# Ventricular lipids in female mice with transgenic dilated cardiomyopathy versus non-transgenic controls

Female mice carrying a cardiac-specific transgene that causes dilated cardiomyopathy (DCM) were compared with non-transgenic controls, all on standard chow and sampled at 26 weeks of age. In DCM the ventricle dilates and contracts poorly, and earlier work linked the condition to reduced plasmalogens, phospholipids with a vinyl-ether bond at the sn-1 position. Ventricular lipids were quantified by targeted LC-MS/MS.

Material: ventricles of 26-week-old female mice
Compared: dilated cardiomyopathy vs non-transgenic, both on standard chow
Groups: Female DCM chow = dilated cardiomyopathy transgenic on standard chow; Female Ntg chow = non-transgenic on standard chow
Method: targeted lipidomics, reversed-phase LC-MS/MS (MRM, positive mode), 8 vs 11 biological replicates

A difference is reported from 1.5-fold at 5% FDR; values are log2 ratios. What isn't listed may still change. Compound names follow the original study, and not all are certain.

Of 510 compounds compared, 66 were higher and 49 lower in “Female DCM chow” than in “Female Ntg chow”.

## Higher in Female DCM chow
PE P-18:1/22:4  +2.1, 8/8 agree
Hex3Cer 18:1;O2/24:0  +1.8, 7/8 agree
PC O-42:8  +1.8, 8/8 agree
PE P-18:1/18:1  +1.7, 8/8 agree
PC P-16:0/18:1  +1.7, 8/8 agree
PC P-18:1/18:1  +1.6, 8/8 agree
PE P-16:0/18:1  +1.5, 8/8 agree
PC 42:4  +1.5, 8/8 agree
PC 42:5  +1.5, 8/8 agree
PC P-16:0/14:0  +1.4, 8/8 agree
PC P-16:0/16:1  +1.4, 8/8 agree
PC 18:0_18:1  +1.4, 8/8 agree
Cer 18:2;O2/24:1  +1.3, 8/8 agree
PE O-16:0/20:4  +1.2, 8/8 agree
PE P-16:0/22:4  +1.2, 8/8 agree
PE 18:0_22:4  +1.2, 8/8 agree
PE 16:0_18:1  +1.2, 8/8 agree
SM 18:2;O2/23:0  +1.1, 8/8 agree
PE O-34:1  +1.1, 8/8 agree
PE P-18:1/18:2  +1.1, 8/8 agree
PS 36:1  +1.1, 8/8 agree
PE P-18:1/20:4  +1.1, 8/8 agree
PC P-16:0/16:0  +1.1, 8/8 agree
PE 18:0_18:1  +1.1, 8/8 agree
PC 20:0_20:4  +1.0, 8/8 agree
PE 18:0_20:3  +1.0, 8/8 agree
PE 17:0_18:1  +1.0, 8/8 agree
DG 18:0_20:4  +1.0, 8/8 agree
Cer 18:2;O2/23:0  +0.9, 8/8 agree
PE P-16:0/20:4  +0.9, 8/8 agree
SM 18:2;O2/24:0  +0.9, 8/8 agree
PE P-17:0/20:4  +0.9, 8/8 agree
PE P-18:0/22:4  +0.9, 8/8 agree
SM 42:3  +0.9, 8/8 agree
PE 16:0_20:5  +0.9, 8/8 agree
PE 17:0_20:4  +0.9, 8/8 agree
SM 18:2;O2/22:0  +0.9, 8/8 agree
PE P-16:0/20:3  +0.9, 8/8 agree
PC 18:1_18:1  +0.8, 8/8 agree
PE 18:1_18:1  +0.8, 8/8 agree
PC 17:0_18:1  +0.8, 8/8 agree
PE 16:0_18:2  +0.8, 8/8 agree
PC 18:0_22:4  +0.8, 8/8 agree
PE 20:0_20:4  +0.8, 8/8 agree
PE 16:0_20:4  +0.8, 8/8 agree
PS 40:5  +0.8, 8/8 agree
SM 18:1;O2/16:0  +0.7, 8/8 agree
Cer 18:2;O2/24:0  +0.7, 8/8 agree
PE 16:1_18:2  +0.7, 8/8 agree
PC 18:0_18:2  +0.7, 8/8 agree
PE 18:0_18:2  +0.7, 8/8 agree
PE P-16:0/22:5  +0.7, 8/8 agree
SM 17:1;O2/24:1  +0.7, 8/8 agree
Cer 18:1;O2/16:0  +0.7, 8/8 agree
PC 18:0_20:4  +0.7, 8/8 agree
PC P-18:0/18:2  +0.7, 8/8 agree
FA 20:4  +0.7, 8/8 agree
SM 18:1;O2/24:1  +0.7, 8/8 agree
PE P-18:1/22:5  +0.7, 8/8 agree
PI 18:0_22:4  +0.6, 8/8 agree
PE 16:1_20:4  +0.6, 8/8 agree
Cer 17:1;O2/24:1  +0.6, 8/8 agree
Cer 18:2;O2/22:0  +0.6, 8/8 agree
PC 38:4  +0.6, 8/8 agree
PS 36:2  +0.6, 8/8 agree
PE 17:0_18:2  +0.6, 8/8 agree

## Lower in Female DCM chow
PC 36:4;O  -2.3, 8/8 agree
TG 58:8  -1.6, 8/8 agree
TG 58:9  -1.6, 8/8 agree
TG 58:10  -1.5, 8/8 agree
Ubiquinone  -1.4, 8/8 agree
TG 56:8  -1.4, 7/8 agree
TG 56:7  -1.3, 7/8 agree
TG 54:6  -1.3, 7/8 agree
TG 54:5  -1.2, 7/8 agree
TG 56:9  -1.2, 7/8 agree
TG O-54:2  -1.2, 7/8 agree
TG 56:6  -1.1, 7/8 agree
TG 54:7  -1.1, 7/8 agree
TG 54:2  -1.0, 6/8 agree
PI 17:0_18:2  -1.0, 7/8 agree
TG 54:4  -1.0, 6/8 agree
LPE P-18:0  -1.0, 8/8 agree
TG O-54:4  -1.0, 7/8 agree
LPC 26:0  -1.0, 8/8 agree
TG 54:3  -1.0, 6/8 agree
PC P-18:0/22:6  -1.0, 8/8 agree
LPC O-16:0  -0.9, 7/8 agree
TG O-54:3  -0.9, 6/8 agree
PI 38:6  -0.9, 8/8 agree
PA 36:4  -0.9, 8/8 agree
PI 18:1_18:2  -0.9, 8/8 agree
DG 18:1_22:6  -0.9, 8/8 agree
PC 16:0_22:6  -0.9, 8/8 agree
PC 38:6  -0.9, 8/8 agree
LPC P-16:0  -0.9, 8/8 agree
TG 50:4  -0.9, 7/8 agree
PC O-16:0/22:6  -0.9, 8/8 agree
TG 54:1  -0.9, 6/8 agree
TG O-52:1  -0.8, 6/8 agree
PC 36:6  -0.8, 8/8 agree
PC 44:12  -0.8, 8/8 agree
PC 35:5  -0.8, 8/8 agree
PC 38:7  -0.8, 8/8 agree
PC 15:0_22:6  -0.8, 8/8 agree
PC 18:1_22:6  -0.7, 8/8 agree
PC O-18:0/22:6  -0.7, 8/8 agree
PI 18:0_22:6  -0.7, 8/8 agree
TG 48:3  -0.7, 8/8 agree
PC 15-MHDA_22:6  -0.7, 8/8 agree
DG 18:0_22:6  -0.7, 8/8 agree
PC 14:0_22:6  -0.7, 8/8 agree
LPC 22:6  -0.6, 8/8 agree
PC P-16:0/22:6  -0.6, 8/8 agree
DG 18:2_22:6  -0.6, 8/8 agree

Several plasmalogens pairing a 16:0 or 18:1 ether chain with oleate or adrenate, such as PE P-18:1/18:1 and PE P-18:1/22:4, are higher in DCM hearts, while the DHA-containing plasmalogen PC P-18:0/22:6 is lower. Polyunsaturated triglycerides (TG 56:6 to 58:10), DHA-containing phospholipids such as PC 16:0_22:6 and ubiquinone are lower. Ventricles contain blood and some fat, which may contribute to triglyceride levels.